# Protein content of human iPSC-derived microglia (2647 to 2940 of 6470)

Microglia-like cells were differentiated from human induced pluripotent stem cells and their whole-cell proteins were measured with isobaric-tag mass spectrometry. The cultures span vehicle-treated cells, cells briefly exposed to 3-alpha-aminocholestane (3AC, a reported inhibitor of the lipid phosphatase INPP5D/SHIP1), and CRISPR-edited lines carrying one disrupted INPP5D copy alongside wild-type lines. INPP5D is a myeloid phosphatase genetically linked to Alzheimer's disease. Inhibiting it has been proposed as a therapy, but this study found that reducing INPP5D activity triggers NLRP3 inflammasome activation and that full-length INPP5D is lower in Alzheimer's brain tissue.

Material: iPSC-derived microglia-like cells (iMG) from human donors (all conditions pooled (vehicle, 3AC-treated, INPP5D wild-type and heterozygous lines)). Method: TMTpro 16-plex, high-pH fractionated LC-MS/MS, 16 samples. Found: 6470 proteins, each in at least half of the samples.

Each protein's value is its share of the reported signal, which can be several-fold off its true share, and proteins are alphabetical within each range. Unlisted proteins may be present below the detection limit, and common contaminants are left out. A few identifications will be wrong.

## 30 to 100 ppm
* ABRAXAS2 BRISC complex subunit Abraxas 2
* ACAD8 Isobutyryl-CoA dehydrogenase, mitochondrial
* ACBD5 Acyl-CoA-binding domain-containing protein 5
* ACP1 Low molecular weight phosphotyrosine protein phosphatase
* ADAP1 Arf-GAP with dual PH domain-containing protein 1
* AGAP3 Arf-GAP with GTPase, ANK repeat and PH domain-containing protein 3
* AGPAT3 1-acyl-sn-glycerol-3-phosphate acyltransferase gamma
* AKAP8L A-kinase anchor protein 8-like
* ANO10 Anoctamin-10
* ANP32E Acidic leucine-rich nuclear phosphoprotein 32 family member E
* AP5M1 AP-5 complex subunit mu-1
* ARF4 ADP-ribosylation factor 4
* ARFGAP1 ADP-ribosylation factor GTPase-activating protein 1
* ARHGAP5 Rho GTPase-activating protein 5
* ASMTL Probable bifunctional dTTP/UTP pyrophosphatase/methyltransferase protein
* ATAD1 Outer mitochondrial transmembrane helix translocase
* ATE1 Arginyl-tRNA--protein transferase 1
* ATG5 Autophagy protein 5
* ATP13A3 Cation-transporting ATPase
* ATXN3 Ataxin-3
* BABAM2 BRISC and BRCA1-A complex member 2
* BAG3 BAG family molecular chaperone regulator 3
* BANF1 Barrier-to-autointegration factor
* BCAP29 B-cell receptor-associated protein 29
* BCKDHA 2-oxoisovalerate dehydrogenase subunit alpha, mitochondrial
* BOLA2 BolA-like protein 2
* BRCC3 Lys-63-specific deubiquitinase BRCC36
* BTF3L4 Transcription factor BTF3 homolog 4
* C11orf54 Ester hydrolase C11orf54
* C8orf82 UPF0598 protein C8orf82
* CACTIN Splicing factor Cactin
* CCDC43 Coiled-coil domain-containing protein 43
* CCDC86 Coiled-coil domain-containing protein 86
* CCZ1 Vacuolar fusion protein CCZ1 homolog
* CD44 CD44 antigen
* CD48 CD48 antigen
* CD59 CD59 glycoprotein
* CD84 SLAM family member 5
* CDC16 Cell division cycle protein 16 homolog
* CDC23 Cell division cycle protein 23 homolog
* CDC42BPA Serine/threonine-protein kinase MRCK alpha
* CHID1 Chitinase domain-containing protein 1
* CHMP3 Charged multivesicular body protein 3
* CIP2A Protein CIP2A
* CNOT10 CCR4-NOT transcription complex subunit 10
* COG3 Conserved oligomeric Golgi complex subunit 3
* COG7 Conserved oligomeric Golgi complex subunit 7
* COPZ1 Coatomer subunit zeta-1
* CPSF7 Cleavage and polyadenylation specificity factor subunit 7
* CREB1 Cyclic AMP-responsive element-binding protein 1
* CRIP1 Cysteine-rich protein 1
* CRYBG1 Beta/gamma crystallin domain-containing protein 1
* CSTF2 Cleavage stimulation factor subunit 2
* CTNNBL1 Beta-catenin-like protein 1
* CYB5B Cytochrome b5 type B
* CYLD Ubiquitin carboxyl-terminal hydrolase CYLD
* CYTH1 Cytohesin-1
* DAPP1 Dual adapter for phosphotyrosine and 3-phosphotyrosine and 3-phosphoinositide
* DDAH2 Putative hydrolase DDAH2
* DDB2 DNA damage-binding protein 2
* DENND4B DENN domain-containing protein 4B
* DHFR Dihydrofolate reductase
* DNAJC1 DnaJ homolog subfamily C member 1
* DNTTIP2 Deoxynucleotidyltransferase terminal-interacting protein 2
* DSCR3 Vacuolar protein sorting-associated protein 26C
* DSP Desmoplakin
* DTD1 D-aminoacyl-tRNA deacylase 1
* DYRK1A Dual-specificity tyrosine-phosphorylation-regulated kinase 1A
* ECI1 Enoyl-CoA delta isomerase 1, mitochondrial
* EEPD1 Endonuclease/exonuclease/phosphatase family domain-containing protein 1
* EIF3K Eukaryotic translation initiation factor 3 subunit K
* EMD Emerin
* ERCC3 General transcription and DNA repair factor IIH helicase/translocase subunit XPB
* ERLIN1 Erlin-1
* ETFDH Electron transfer flavoprotein-ubiquinone oxidoreductase, mitochondrial
* EXOSC8 Exosome complex component RRP43
* F8W031 DUF3456 domain-containing protein
* FAM107B Protein FAM107B
* FCGRT IgG receptor FcRn large subunit p51
* FIP1L1 Pre-mRNA 3'-end-processing factor FIP1
* FKBP2 Peptidyl-prolyl cis-trans isomerase FKBP2
* FTSJ3 pre-rRNA 2'-O-ribose RNA methyltransferase FTSJ3
* FXN Frataxin, mitochondrial
* GADD45GIP1 Large ribosomal subunit protein mL64
* GALNS N-acetylgalactosamine-6-sulfatase
* GALNT1 Polypeptide N-acetylgalactosaminyltransferase 1
* GDAP2 Ganglioside-induced differentiation-associated protein 2
* GGA1 ADP-ribosylation factor-binding protein GGA1
* GGA3 ADP-ribosylation factor-binding protein GGA3
* GLMN Glomulin
* GNA15 Guanine nucleotide-binding protein subunit alpha-15
* GNL1 Guanine nucleotide-binding protein-like 1
* GOLGA2 Golgin subfamily A member 2
* GRWD1 Glutamate-rich WD repeat-containing protein 1
* GTF2B Transcription initiation factor IIB
* GTF2E2 Transcription initiation factor IIE subunit beta
* GTF2F1 General transcription factor IIF subunit 1
* H2AC21 Histone H2A type 2-B
* HDAC1 Histone deacetylase 1
* HEXIM1 Protein HEXIM1
* HLA-A HLA class I histocompatibility antigen, A alpha chain
* HNMT Histamine N-methyltransferase
* IFI30 Gamma-interferon-inducible lysosomal thiol reductase
* IL1RN Interleukin-1 receptor antagonist protein
* INPP4A Inositol polyphosphate-4-phosphatase type I A
* INTS3 Integrator complex subunit 3
* INTS4 Integrator complex subunit 4
* IPO4 Importin-4
* JAK1 Tyrosine-protein kinase JAK1
* KDM2A Lysine-specific demethylase 2A
* KIFBP KIF-binding protein
* KRR1 KRR1 small subunit processome component homolog
* LAIR1 Leukocyte-associated immunoglobulin-like receptor 1
* LARP7 La-related protein 7
* LARS2 Probable leucine--tRNA ligase, mitochondrial
* LIG4 DNA ligase 4
* LIMK1 LIM domain kinase 1
* LPP Lipoma-preferred partner
* LRRK2 Leucine-rich repeat serine/threonine-protein kinase 2
* LST1 Leukocyte-specific transcript 1 protein
* LZIC Protein LZIC
* MAP3K7 Mitogen-activated protein kinase kinase kinase 7
* MAPK9 Mitogen-activated protein kinase
* MAPKAPK2 MAP kinase-activated protein kinase 2
* MAVS Mitochondrial antiviral-signaling protein
* MB21D2 Nucleotidyltransferase MB21D2
* MCU Calcium uniporter protein, mitochondrial
* MICALL1 MICAL-like protein 1
* MOSPD2 Motile sperm domain-containing protein 2
* MPC2 Mitochondrial pyruvate carrier
* MPDU1 Mannose-P-dolichol utilization defect 1 protein
* MRI1 Methylthioribose-1-phosphate isomerase
* MRPL10 Large ribosomal subunit protein uL10m
* MRPL15 Large ribosomal subunit protein uL15m
* MRPL44 Large ribosomal subunit protein mL44
* MRPS15 Small ribosomal subunit protein uS15m
* MRRF Ribosome-recycling factor, mitochondrial
* MSRA Mitochondrial peptide methionine sulfoxide reductase
* MTAP S-methyl-5'-thioadenosine phosphorylase
* MTCH1 Mitochondrial carrier homolog 1
* MTIF2 Translation initiation factor IF-2, mitochondrial
* MYG1 MYG1 exonuclease
* N4BP1 NEDD4-binding protein 1
* NACA Nascent polypeptide-associated complex subunit alpha
* NCDN Neurochondrin
* NDUFB11 NADH dehydrogenase [ubiquinone] 1 beta subcomplex subunit 11, mitochondrial
* NECAP2 Adaptin ear-binding coat-associated protein 2
* NEK7 Serine/threonine-protein kinase Nek7
* NELFB Negative elongation factor B
* NELFE Negative elongation factor E
* NFS1 Cysteine desulfurase
* NIFK MKI67 FHA domain-interacting nucleolar phosphoprotein
* NME3 Nucleoside diphosphate kinase 3
* NOC3L Nucleolar complex protein 3 homolog
* NOL6 Nucleolar protein 6
* NPEPL1 Probable aminopeptidase NPEPL1
* NSDHL Sterol-4-alpha-carboxylate 3-dehydrogenase, decarboxylating
* NT5C 5'(3')-deoxyribonucleotidase, cytosolic type
* NUDT21 Cleavage and polyadenylation specificity factor subunit 5
* NUFIP2 FMR1-interacting protein NUFIP2
* NUMB Protein numb homolog
* NUP50 Nuclear pore complex protein Nup50
* OSBPL11 Oxysterol-binding protein-related protein 11
* OXA1L Mitochondrial inner membrane protein OXA1L
* PCMT1 Protein-L-isoaspartate(D-aspartate) O-methyltransferase
* PCNP PEST proteolytic signal-containing nuclear protein
* PCNT Pericentrin
* PCTP Phosphatidylcholine transfer protein
* PEF1 Peflin
* PES1 Pescadillo homolog
* PGM3 Phosphoacetylglucosamine mutase
* PGRMC2 Membrane-associated progesterone receptor component 2
* PHC2 Polyhomeotic-like protein 2
* PIP4K2C Phosphatidylinositol 5-phosphate 4-kinase type-2 gamma
* PITPNM1 Membrane-associated phosphatidylinositol transfer protein 1
* PLXDC2 Plexin domain-containing protein 2
* POLE3 DNA polymerase epsilon subunit 3
* POLR1A DNA-directed RNA polymerase I subunit RPA1
* PPM1A Protein phosphatase 1A
* PPP1R2 Protein phosphatase inhibitor 2
* PPP6R1 Serine/threonine-protein phosphatase 6 regulatory subunit 1
* PRAG1 Inactive tyrosine-protein kinase PRAG1
* PREB Guanine nucleotide-exchange factor SEC12
* PRKRA Interferon-inducible double-stranded RNA-dependent protein kinase activator A
* PRMT3 Protein arginine N-methyltransferase 3
* PRPF4 U4/U6 small nuclear ribonucleoprotein Prp4
* PSMG1 Proteasome assembly chaperone 1
* PSTPIP1 Proline-serine-threonine phosphatase-interacting protein 1
* PTEN Phosphatidylinositol 3,4,5-trisphosphate 3-phosphatase and dual-specificity protein phosphatase PTEN
* PTER N-acetyltaurine hydrolase
* PTGFRN Prostaglandin F2 receptor negative regulator
* PTGR1 Prostaglandin reductase 1
* PTGR2 Prostaglandin reductase 2
* PTPN7 Tyrosine-protein phosphatase non-receptor type 7
* PUM1 Pumilio homolog 1
* PURB Transcriptional regulator protein Pur-beta
* PYCR2 Pyrroline-5-carboxylate reductase 2
* PYM1 Partner of Y14 and mago
* QTRT1 Queuine tRNA-ribosyltransferase catalytic subunit 1
* RAB4B Ras-related protein Rab-4B
* RALGAPB Ral GTPase-activating protein subunit beta
* RAP2A Ras-related protein Rap-2a
* RBM22 Pre-mRNA-splicing factor RBM22
* RELA Transcription factor p65
* RETSAT All-trans-retinol 13,14-reductase
* RFX5 DNA-binding protein RFX5
* RGL2 Ral guanine nucleotide dissociation stimulator-like 2
* RHEB GTP-binding protein Rheb
* RILPL2 RILP-like protein 2
* RIPK3 Receptor-interacting serine/threonine-protein kinase 3
* RMC1 Regulator of MON1-CCZ1 complex
* RPL36AL Ribosomal protein eL42-like
* RPLP1 Large ribosomal subunit protein P1
* RPRD2 Regulation of nuclear pre-mRNA domain-containing protein 2
* RTFDC1 Replication termination factor 2
* RTN3 Reticulon-3
* SAMSN1 SAM domain-containing protein SAMSN-1
* SDCBP Syndecan binding protein (Syntenin), isoform CRA_a
* SDF2L1 Stromal cell-derived factor 2-like protein 1
* SELENOO Protein adenylyltransferase SelO, mitochondrial
* SLC25A10 Mitochondrial dicarboxylate carrier
* SLC30A9 Proton-coupled zinc antiporter SLC30A9, mitochondrial
* SLC4A1AP Kanadaptin
* SLC4A7 Sodium bicarbonate cotransporter 3
* SLC7A5 Large neutral amino acids transporter small subunit 1
* SLFN11 Schlafen family member 11
* SLIRP SRA stem-loop-interacting RNA-binding protein, mitochondrial
* SMC6 Structural maintenance of chromosomes protein 6
* SMG8 Nonsense-mediated mRNA decay factor SMG8
* SNRPB2 U2 small nuclear ribonucleoprotein B''
* SNX12 Sorting nexin-12
* SNX30 Sorting nexin-30
* SPCS2 Signal peptidase complex subunit 2
* SRCAP Helicase SRCAP
* SRGAP3 SLIT-ROBO Rho GTPase-activating protein 3
* SRI Sorcin
* SRSF5 Serine/arginine-rich splicing factor 5
* STRIP1 Striatin-interacting protein 1
* STXBP1 Syntaxin-binding protein 1
* SUGP1 SURP and G-patch domain-containing protein 1
* SUMF2 Inactive C-alpha-formylglycine-generating enzyme 2
* SUMO3 Small ubiquitin-related modifier 3
* TBC1D10B TBC1 domain family member 10B
* TBC1D13 TBC1 domain family member 13
* TBC1D8 TBC1 domain family member 8
* TBCD Tubulin-specific chaperone D
* TFCP2 Alpha-globin transcription factor CP2
* TFIP11 Tuftelin-interacting protein 11
* TGFBRAP1 Transforming growth factor-beta receptor-associated protein 1
* TIGAR Fructose-2,6-bisphosphatase TIGAR
* TIMM8B Mitochondrial import inner membrane translocase subunit Tim8 B
* TIMM9 Mitochondrial import inner membrane translocase subunit Tim9
* TMOD2 Tropomodulin-2
* TNPO2 Transportin-2
* TOMM40 Mitochondrial import receptor subunit TOM40 homolog
* TOR4A Torsin-4A
* TPX2 Targeting protein for Xklp2
* TRABD TraB domain-containing protein
* TRAF2 TNF receptor-associated factor 2
* TRAFD1 TRAF-type zinc finger domain-containing protein 1
* TRAPPC12 Trafficking protein particle complex subunit 12
* TRAPPC3 Trafficking protein particle complex subunit 3
* TRAPPC5 Trafficking protein particle complex subunit 5
* TRIM4 E3 ubiquitin-protein ligase TRIM4
* TRNT1 CCA tRNA nucleotidyltransferase 1, mitochondrial
* TSC2 Tuberin
* TSPAN14 Tetraspanin-14
* UBE2O (E3-independent) E2 ubiquitin-conjugating enzyme
* UBE2Q1 Ubiquitin-conjugating enzyme E2 Q1
* UBR2 E3 ubiquitin-protein ligase UBR2
* UBR5 E3 ubiquitin-protein ligase UBR5
* UBXN6 UBX domain-containing protein 6
* UFD1 Ubiquitin recognition factor in ER-associated degradation protein 1
* UHRF1 E3 ubiquitin-protein ligase UHRF1
* UTP20 Small subunit processome component 20 homolog
* VAMP8 Vesicle-associated membrane protein 8
* VIRMA Protein virilizer homolog
* VPS45 Vacuolar protein sorting-associated protein 45
* VPS4A Vacuolar protein sorting-associated protein 4A
* VPS52 Vacuolar protein sorting-associated protein 52 homolog
* VSIR V-type immunoglobulin domain-containing suppressor of T-cell activation
* VWA8 von Willebrand factor A domain-containing protein 8
* WDR41 WD repeat-containing protein 41
* WDR48 WD repeat-containing protein 48
* WIPF1 WAS/WASL-interacting protein family member 1
* XPO5 Exportin-5
* XRCC1 DNA repair protein XRCC1
* YTHDF1 YTH domain-containing family protein 1
* ZC3HC1 Zinc finger C3HC-type protein 1
* ZFR Zinc finger RNA-binding protein
* ZFYVE19 Abscission/NoCut checkpoint regulator
* ZFYVE26 Zinc finger FYVE domain-containing protein 26
* ZNF622 Cytoplasmic 60S subunit biogenesis factor ZNF622
* ZNG1B Zinc-regulated GTPase metalloprotein activator 1B